Mycolicibacterium smegmatis MSMEG_4722, Short-chain dehydrogenase

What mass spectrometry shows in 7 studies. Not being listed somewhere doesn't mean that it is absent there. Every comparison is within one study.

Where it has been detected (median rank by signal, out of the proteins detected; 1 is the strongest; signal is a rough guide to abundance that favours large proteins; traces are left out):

* cultured cells: no. 320 of 2800 (7 studies, 200 to 720)

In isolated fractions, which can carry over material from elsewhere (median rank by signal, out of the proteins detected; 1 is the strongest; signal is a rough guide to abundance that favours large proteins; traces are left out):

* cultured cells, ribosomes: no. 150 of 3100 (1 study)

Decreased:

* ΔaltRP deletion vs ΔaltRP complemented with the altRP operon, zinc-limited [cell lysates of Mycolicibacterium smegmatis mc2155 cultured in Sauton's medium without zinc supplementation]: 1.5x (n=5)